**sphinganine-1-phosphate aldolase (NCU06761) in Neurospora crassa**

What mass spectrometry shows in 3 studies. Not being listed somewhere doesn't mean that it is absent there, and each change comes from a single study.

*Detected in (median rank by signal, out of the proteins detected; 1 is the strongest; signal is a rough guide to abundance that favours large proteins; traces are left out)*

mycelium	no. 600 of 3600 (1 study)
conidia	no. 730 of 3600 (1 study)
cultured cells	no. 1300 of 3200 (2 studies, 770 to 1800)